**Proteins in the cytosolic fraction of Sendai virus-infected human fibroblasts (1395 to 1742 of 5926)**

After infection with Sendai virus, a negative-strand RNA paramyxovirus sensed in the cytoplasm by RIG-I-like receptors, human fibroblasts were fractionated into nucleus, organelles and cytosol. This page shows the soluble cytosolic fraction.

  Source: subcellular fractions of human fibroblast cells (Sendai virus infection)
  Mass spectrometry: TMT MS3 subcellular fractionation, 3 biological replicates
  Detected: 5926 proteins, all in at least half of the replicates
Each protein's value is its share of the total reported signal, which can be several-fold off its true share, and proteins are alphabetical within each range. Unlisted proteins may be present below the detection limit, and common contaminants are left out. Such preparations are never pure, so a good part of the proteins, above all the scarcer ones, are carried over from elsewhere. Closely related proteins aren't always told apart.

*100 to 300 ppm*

| gene | protein name |
| --- | --- |
| AAK1 | AP2-associated protein kinase 1 |
| AAMP | Angio-associated migratory cell protein |
| ABCF3 | ATP-binding cassette sub-family F member 3 |
| ACSL4 | Long-chain-fatty-acid--CoA ligase 4 |
| ACTL6A | Actin-like protein 6A |
| ACTR10 | Actin-related protein 10 |
| AFG2B | ATPase family gene 2 protein homolog B |
| ALAD | Delta-aminolevulinic acid dehydratase |
| ALDH1L2 | Mitochondrial 10-formyltetrahydrofolate dehydrogenase |
| ALDOC | Fructose-bisphosphate aldolase C |
| ANKLE2 | Ankyrin repeat and LEM domain-containing protein 2 |
| AP2A2 | AP-2 complex subunit alpha-2 |
| AP2M1 | AP-2 complex subunit mu |
| APEX1 | DNA repair nuclease/redox regulator APEX1 |
| ARFGAP3 | ADP-ribosylation factor GTPase-activating protein 3 |
| ARHGAP31 | Rho GTPase-activating protein 31 |
| ARHGAP5 | Rho GTPase-activating protein 5 |
| ARHGEF40 | Rho guanine nucleotide exchange factor 40 |
| ARIH2 | E3 ubiquitin-protein ligase ARIH2 |
| ARMC6 | Armadillo repeat-containing protein 6 |
| ARMC9 | LisH domain-containing protein ARMC9 |
| ARPC4 | Actin-related protein 2/3 complex subunit 4 |
| ASPM | Abnormal spindle-like microcephaly-associated protein |
| ATG16L1 | Autophagy-related protein 16-1 |
| ATG2B | Autophagy-related protein 2 homolog B |
| ATG4B | Cysteine protease ATG4B |
| ATL3 | Atlastin-3 |
| ATP6V1D | V-type proton ATPase subunit D |
| ATXN2 | Ataxin-2 |
| BABAM1 | BRISC and BRCA1-A complex member 1 |
| BABAM2 | BRISC and BRCA1-A complex member 2 |
| BAG5 | BAG family molecular chaperone regulator 5 |
| BANF1 | Barrier-to-autointegration factor |
| BASP1 | Brain acid soluble protein 1 |
| BAX | Apoptosis regulator BAX |
| BCL10 | B-cell lymphoma/leukemia 10 |
| BICC1 | Protein bicaudal C homolog 1 |
| BLTP3B | Bridge-like lipid transfer protein family member 3B |
| BROX | BRO1 domain-containing protein BROX |
| BSDC1 | BSD domain-containing protein 1 |
| BZW2 | eIF5-mimic protein 1 |
| C1orf198 | Uncharacterized protein C1orf198 |
| C9orf78 | Splicing factor C9orf78 |
| CAPN7 | Calpain-7 |
| CAPRIN1 | Caprin-1 |
| CARMIL1 | F-actin-uncapping protein LRRC16A |
| CASP4 | Caspase-4 |
| CASP7 | Caspase-7 |
| CBL | E3 ubiquitin-protein ligase CBL |
| CBX1 | Chromobox protein homolog 1 |
| CBX3 | Chromobox protein homolog 3 |
| CC2D1B | Coiled-coil and C2 domain-containing protein 1B |
| CCDC25 | Coiled-coil domain-containing protein 25 |
| CCDC91 | Coiled-coil domain-containing protein 91 |
| CCN1 | CCN family member 1 |
| CCS | Copper chaperone for superoxide dismutase |
| CD2BP2 | CD2 antigen cytoplasmic tail-binding protein 2 |
| CDC123 | Translation initiation factor eIF2 assembly protein |
| CDC42EP3 | Cdc42 effector protein 3 |
| CDK11B | Cyclin-dependent kinase 11B |
| CDK5 | Cyclin-dependent kinase 5 |
| CEP131 | Centrosomal protein of 131 kDa |
| CEP350 | Centrosome-associated protein 350 |
| CLINT1 | Clathrin interactor 1 |
| CLSPN | Claspin |
| CLTA | Clathrin light chain A |
| CNRIP1 | CB1 cannabinoid receptor-interacting protein 1 |
| COBLL1 | Cordon-bleu protein-like 1 |
| COG4 | Conserved oligomeric Golgi complex subunit 4 |
| CRYZ | Quinone oxidoreductase |
| CSNK2A2 | Casein kinase II subunit alpha' |
| CSPG4 | Chondroitin sulfate proteoglycan 4 |
| CTDP1 | RNA polymerase II subunit A C-terminal domain phosphatase |
| CTNNA1 | Catenin alpha-1 |
| CTNND1 | Catenin delta-1 |
| CTPS2 | CTP synthase 2 |
| CTU2 | Cytoplasmic tRNA 2-thiolation protein 2 |
| CWF19L1 | CWF19-like protein 1 |
| CYFIP2 | Cytoplasmic FMR1-interacting protein 2 |
| DCUN1D1 | DCN1-like protein 1 |
| DDAH2 | Putative hydrolase DDAH2 |
| DDX20 | Probable ATP-dependent RNA helicase DDX20 |
| DDX39B | Spliceosome RNA helicase DDX39B |
| DDX42 | ATP-dependent RNA helicase DDX42 |
| DHX30 | ATP-dependent RNA helicase DHX30 |
| DHX38 | Pre-mRNA-splicing factor ATP-dependent RNA helicase PRP16 |
| DIAPH2 | Protein diaphanous homolog 2 |
| DLC1 | Rho GTPase-activating protein 7 |
| DNAJC21 | DnaJ homolog subfamily C member 21 |
| DOCK1 | Dedicator of cytokinesis protein 1 |
| DUSP12 | Dual specificity protein phosphatase 12 |
| DUSP3 | Dual specificity protein phosphatase 3 |
| ECD | Protein ecdysoneless homolog |
| EDC3 | Enhancer of mRNA-decapping protein 3 |
| EEF1E1 | Eukaryotic translation elongation factor 1 epsilon-1 |
| EGFR | Epidermal growth factor receptor |
| EIF2AK2 | Interferon-induced, double-stranded RNA-activated protein kinase |
| EIF2AK4 | eIF-2-alpha kinase GCN2 |
| EIF2B2 | Translation initiation factor eIF2B subunit beta |
| EIF2B4 | Translation initiation factor eIF2B subunit delta |
| EIF3K | Eukaryotic translation initiation factor 3 subunit K |
| EIF4E | Eukaryotic translation initiation factor 4E |
| EIF4EBP1 | Eukaryotic translation initiation factor 4E-binding protein 1 |
| EIF6 | Eukaryotic translation initiation factor 6 |
| ELMO2 | Engulfment and cell motility protein 2 |
| EPG5 | Ectopic P granules protein 5 homolog |
| ERAP1 | Endoplasmic reticulum aminopeptidase 1 |
| EXOSC10 | Exosome complex component 10 |
| FAHD2A | Oxaloacetate tautomerase FAHD2A, mitochondrial |
| FAM50A | Protein FAM50A |
| FAT1 | Protocadherin Fat 1 |
| FBLIM1 | Filamin-binding LIM protein 1 |
| FBN1 | Fibrillin-1 |
| FBXO30 | F-box only protein 30 |
| FKBP15 | FK506-binding protein 15 |
| FKBP1A | Peptidyl-prolyl cis-trans isomerase FKBP1A |
| FKBP5 | Peptidyl-prolyl cis-trans isomerase FKBP5 |
| FLT1 | Vascular endothelial growth factor receptor 1 |
| FMC1 | Protein FMC1 homolog |
| FNBP1 | Formin-binding protein 1 |
| FTSJ1 | tRNA (cytidine(32)/guanosine(34)-2'-O)-methyltransferase |
| GGCT | Gamma-glutamylcyclotransferase |
| GIT2 | ARF GTPase-activating protein GIT2 |
| GLMN | Glomulin |
| GLRX | Glutaredoxin-1 |
| GMDS | GDP-mannose 4,6 dehydratase |
| GNE | Bifunctional UDP-N-acetylglucosamine 2-epimerase/N-acetylmannosamine kinase |
| GNPDA2 | Glucosamine-6-phosphate deaminase 2 |
| GORASP2 | Golgi reassembly-stacking protein 2 |
| GRWD1 | Glutamate-rich WD repeat-containing protein 1 |
| GSDMD | Gasdermin-D |
| GTF2F1 | General transcription factor IIF subunit 1 |
| GYS1 | Glycogen [starch] synthase, muscle |
| HAGH | Hydroxyacylglutathione hydrolase, mitochondrial |
| HDAC7 | Histone deacetylase 7 |
| HDGFL2 | Hepatoma-derived growth factor-related protein 2 |
| HECTD3 | E3 ubiquitin-protein ligase HECTD3 |
| HELZ2 | 3'-5' exoribonuclease HELZ2 |
| HERC1 | Probable E3 ubiquitin-protein ligase HERC1 |
| HEXB | Beta-hexosaminidase subunit beta |
| HMMR | Hyaluronan mediated motility receptor |
| HNRNPH1 | Heterogeneous nuclear ribonucleoprotein H |
| HNRNPUL1 | Heterogeneous nuclear ribonucleoprotein U-like protein 1 |
| HNRNPUL2 | Heterogeneous nuclear ribonucleoprotein U-like protein 2 |
| HOMER3 | Homer protein homolog 3 |
| HPS3 | BLOC-2 complex member HPS3 |
| HSBP1 | Heat shock factor-binding protein 1 |
| HSD17B4 | Peroxisomal multifunctional enzyme type 2 |
| HSPA14 | Heat shock 70 kDa protein 14 |
| HSPB6 | Heat shock protein beta-6 |
| HTT | Huntingtin |
| IAH1 | Isoamyl acetate-hydrolyzing esterase 1 homolog |
| IARS2 | Isoleucine--tRNA ligase, mitochondrial |
| IDH2 | Isocitrate dehydrogenase [NADP], mitochondrial |
| IFI44 | Interferon-induced protein 44 |
| IGF2BP2 | Insulin-like growth factor 2 mRNA-binding protein 2 |
| IGF2BP3 | Insulin-like growth factor 2 mRNA-binding protein 3 |
| IKBKB | Inhibitor of nuclear factor kappa-B kinase subunit beta |
| IKBKG | NF-kappa-B essential modulator |
| IPO11 | Importin-11 |
| IPO8 | Importin-8 |
| IRGQ | Immunity-related GTPase family Q protein |
| IST1 | IST1 homolog |
| ITSN1 | Intersectin-1 |
| IVNS1ABP | Influenza virus NS1A-binding protein |
| KIF13A | Kinesin-like protein KIF13A |
| KIF1C | Kinesin-like protein KIF1C |
| KYAT3 | Kynurenine--oxoglutarate transaminase 3 |
| L3HYPDH | Trans-3-hydroxy-L-proline dehydratase |
| LAMB1 | Laminin subunit beta-1 |
| LANCL2 | LanC-like protein 2 |
| LCMT1 | Leucine carboxyl methyltransferase 1 |
| LIMS1 | LIM and senescent cell antigen-like-containing domain protein 1 |
| LPXN | Leupaxin |
| LRBA | Lipopolysaccharide-responsive and beige-like anchor protein |
| LRSAM1 | E3 ubiquitin-protein ligase LRSAM1 |
| LTV1 | Protein LTV1 homolog |
| MAP1S | Microtubule-associated protein 1S |
| MAP3K20 | Mitogen-activated protein kinase kinase kinase 20 |
| MAP3K7 | Mitogen-activated protein kinase kinase kinase 7 |
| MAPK14 | Mitogen-activated protein kinase 14 |
| MAPRE3 | Microtubule-associated protein RP/EB family member 3 |
| MB21D2 | Nucleotidyltransferase MB21D2 |
| MCTS1 | Malignant T-cell-amplified sequence 1 |
| MDN1 | Midasin |
| MEAK7 | MTOR-associated protein MEAK7 |
| MPST | 3-mercaptopyruvate sulfurtransferase |
| MSH2 | DNA mismatch repair protein Msh2 |
| MSRA | Mitochondrial peptide methionine sulfoxide reductase |
| MXRA5 | Matrix-remodeling-associated protein 5 |
| MYDGF | Myeloid-derived growth factor |
| NAA25 | N-alpha-acetyltransferase 25, NatB auxiliary subunit |
| NAV3 | Neuron navigator 3 |
| NEDD8 | Ubiquitin-like protein NEDD8 |
| NF1 | Neurofibromin |
| NFAT5 | Nuclear factor of activated T-cells 5 |
| NIF3L1 | NIF3-like protein 1 |
| NMD3 | 60S ribosomal export protein NMD3 |
| NMT2 | Glycylpeptide N-tetradecanoyltransferase 2 |
| NUCB1 | Nucleobindin-1 |
| NUCB2 | Nucleobindin-2 |
| NUF2 | Kinetochore protein Nuf2 |
| NUP50 | Nuclear pore complex protein Nup50 |
| NUP88 | Nuclear pore complex protein Nup88 |
| NUP98 | Nuclear pore complex protein Nup98-Nup96 |
| OASL | 2'-5'-oligoadenylate synthase-like protein |
| P4HA1 | Prolyl 4-hydroxylase subunit alpha-1 |
| PAIP1 | Polyadenylate-binding protein-interacting protein 1 |
| PAK1 | Serine/threonine-protein kinase PAK 1 |
| PAK3 | Serine/threonine-protein kinase PAK 3 |
| PARG | Poly(ADP-ribose) glycohydrolase |
| PATL1 | Protein PAT1 homolog 1 |
| PCNP | PEST proteolytic signal-containing nuclear protein |
| PDE12 | 2',5'-phosphodiesterase 12 |
| PDE5A | cGMP-specific 3',5'-cyclic phosphodiesterase |
| PDIA6 | Protein disulfide-isomerase A6 |
| PDZRN3 | E3 ubiquitin-protein ligase PDZRN3 |
| PFDN1 | Prefoldin subunit 1 |
| PFDN5 | Prefoldin subunit 5 |
| PFDN6 | Prefoldin subunit 6 |
| PHAX | Phosphorylated adapter RNA export protein |
| PIK3R4 | Phosphoinositide 3-kinase regulatory subunit 4 |
| PIN1 | Peptidyl-prolyl cis-trans isomerase NIMA-interacting 1 |
| PKLR | Pyruvate kinase PKLR |
| PLCB1 | 1-phosphatidylinositol 4,5-bisphosphate phosphodiesterase beta-1 |
| PLOD1 | Procollagen-lysine,2-oxoglutarate 5-dioxygenase 1 |
| PMM1 | Phosphomannomutase 1 |
| POLE | DNA polymerase epsilon catalytic subunit A |
| POLR3A | DNA-directed RNA polymerase III subunit RPC1 |
| PPA2 | Inorganic pyrophosphatase 2, mitochondrial |
| PPIB | Peptidyl-prolyl cis-trans isomerase B |
| PPIE | Peptidyl-prolyl cis-trans isomerase E |
| PPIL3 | Peptidyl-prolyl cis-trans isomerase-like 3 |
| PPIL4 | Peptidyl-prolyl cis-trans isomerase-like 4 |
| PPIP5K2 | Inositol hexakisphosphate and diphosphoinositol-pentakisphosphate kinase 2 |
| PPM1B | Protein phosphatase 1B |
| PPP1CB | Serine/threonine-protein phosphatase PP1-beta catalytic subunit |
| PPP1R13L | RelA-associated inhibitor |
| PPP1R18 | Phostensin |
| PPP2R5E | Serine/threonine-protein phosphatase 2A 56 kDa regulatory subunit epsilon isoform |
| PPP3CB | Serine/threonine-protein phosphatase 2B catalytic subunit beta isoform |
| PPWD1 | Peptidylprolyl isomerase domain and WD repeat-containing protein 1 |
| PRKAG1 | 5'-AMP-activated protein kinase subunit gamma-1 |
| PRKAR1B | cAMP-dependent protein kinase type I-beta regulatory subunit |
| PSMB2 | Proteasome subunit beta type-2 |
| PSMB4 | Proteasome subunit beta type-4 |
| PSMB8 | Proteasome subunit beta type-8 |
| PSMG1 | Proteasome assembly chaperone 1 |
| PTPN14 | Tyrosine-protein phosphatase non-receptor type 14 |
| PUM1 | Pumilio homolog 1 |
| PWP1 | Periodic tryptophan protein 1 homolog |
| RAB1B | Ras-related protein Rab-1B |
| RAB7A | Ras-related protein Rab-7a |
| RABL6 | Rab-like protein 6 |
| RALGPS2 | Ras-specific guanine nucleotide-releasing factor RalGPS2 |
| RAPH1 | Ras-associated and pleckstrin homology domains-containing protein 1 |
| RASA2 | Ras GTPase-activating protein 2 |
| RBM12 | RNA-binding protein 12 |
| RBM8A | RNA-binding protein 8A |
| RCN1 | Reticulocalbin-1 |
| RELA | Transcription factor p65 |
| RHOC | Rho-related GTP-binding protein RhoC |
| RPE | Ribulose-phosphate 3-epimerase |
| RPL11 | Large ribosomal subunit protein uL5 |
| RPL12 | Large ribosomal subunit protein uL11 |
| RPL13 | Large ribosomal subunit protein eL13 |
| RPL19 | Large ribosomal subunit protein eL19 |
| RPL34 | Large ribosomal subunit protein eL34 |
| RPL35A | Large ribosomal subunit protein eL33 |
| RPLP0P6 | Putative ribosomal protein uL10-like |
| RPLP2 | Large ribosomal subunit protein P2 |
| RPS11 | Small ribosomal subunit protein uS17 |
| RPS12 | Small ribosomal subunit protein eS12 |
| RPS14 | Small ribosomal subunit protein uS11 |
| RPS16 | Small ribosomal subunit protein uS9 |
| RPS17 | Small ribosomal subunit protein eS17 |
| RPS18 | Small ribosomal subunit protein uS13 |
| RRAGC | Ras-related GTP-binding protein C |
| RUFY2 | RUN and FYVE domain-containing protein 2 |
| SARM1 | NAD(+) hydrolase SARM1 |
| SBF1 | Myotubularin-related protein 5 |
| SEC24B | Protein transport protein Sec24B |
| SGTB | Small glutamine-rich tetratricopeptide repeat-containing protein beta |
| SH2D4A | SH2 domain-containing protein 4A |
| SH3GLB1 | Endophilin-B1 |
| SH3GLB2 | Endophilin-B2 |
| SHCBP1 | SHC SH2 domain-binding protein 1 |
| SHMT1 | Serine hydroxymethyltransferase, cytosolic |
| SKIC2 | Superkiller complex protein 2 |
| SLC4A1AP | Kanadaptin |
| SMYD5 | Protein-lysine N-trimethyltransferase SMYD5 |
| SNX29 | Sorting nexin-29 |
| SNX3 | Sorting nexin-3 |
| SPATS2L | SPATS2-like protein |
| SPDL1 | Protein Spindly |
| SRA1 | Steroid receptor RNA activator 1 |
| SRGAP1 | SLIT-ROBO Rho GTPase-activating protein 1 |
| SRGAP2 | SLIT-ROBO Rho GTPase-activating protein 2 |
| SRP14 | Signal recognition particle 14 kDa protein |
| SRRM2 | Serine/arginine repetitive matrix protein 2 |
| SRSF2 | Serine/arginine-rich splicing factor 2 |
| STAU1 | Double-stranded RNA-binding protein Staufen homolog 1 |
| STRIP1 | Striatin-interacting protein 1 |
| STRN | Striatin |
| STUB1 | E3 ubiquitin-protein ligase CHIP |
| SYNM | Synemin |
| TBC1D5 | TBC1 domain family member 5 |
| TBC1D8B | TBC1 domain family member 8B |
| TBC1D9B | TBC1 domain family member 9B |
| TCAF1 | TRPM8 channel-associated factor 1 |
| TCEA1 | Transcription elongation factor A protein 1 |
| TDRD7 | Tudor domain-containing protein 7 |
| THOC3 | THO complex subunit 3 |
| TMED10 | Transmembrane emp24 domain-containing protein 10 |
| TMEM263 | Transmembrane protein 263 |
| TOM1L2 | TOM1-like protein 2 |
| TRAPPC11 | Trafficking protein particle complex subunit 11 |
| TRAPPC8 | Trafficking protein particle complex subunit 8 |
| TRMT5 | tRNA (guanine(37)-N(1))-methyltransferase |
| TRMT6 | tRNA (adenine(58)-N(1))-methyltransferase non-catalytic subunit TRM6 |
| TRNT1 | CCA tRNA nucleotidyltransferase 1, mitochondrial |
| TSC2 | Tuberin |
| TSG101 | Tumor susceptibility gene 101 protein |
| TSR1 | Pre-rRNA-processing protein TSR1 homolog |
| TTF2 | Transcription termination factor 2 |
| TYMS | Thymidylate synthase |
| UBA7 | Ubiquitin-like modifier-activating enzyme 7 |
| UBAP2L | Ubiquitin-associated protein 2-like |
| UBE2C | Ubiquitin-conjugating enzyme E2 C |
| UBE2H | Ubiquitin-conjugating enzyme E2 H |
| UBE2I | SUMO-conjugating enzyme UBC9 |
| UBE2L6 | Ubiquitin/ISG15-conjugating enzyme E2 L6 |
| UBR2 | E3 ubiquitin-protein ligase UBR2 |
| UBXN1 | UBX domain-containing protein 1 |
| UBXN7 | UBX domain-containing protein 7 |
| URI1 | Unconventional prefoldin RPB5 interactor 1 |
| USP11 | Ubiquitin carboxyl-terminal hydrolase 11 |
| USP16 | Ubiquitin carboxyl-terminal hydrolase 16 |
| USP8 | Ubiquitin carboxyl-terminal hydrolase 8 |
| VPS29 | Vacuolar protein sorting-associated protein 29 |
| VPS37A | Vacuolar protein sorting-associated protein 37A |
| VPS53 | Vacuolar protein sorting-associated protein 53 homolog |
| WASHC4 | WASH complex subunit 4 |
| WDR11 | WD repeat-containing protein 11 |
| WDR26 | WD repeat-containing protein 26 |
| WDR47 | WD repeat-containing protein 47 |
| YTHDC2 | 3'-5' RNA helicase YTHDC2 |
| ZC3H7B | Zinc finger CCCH domain-containing protein 7B |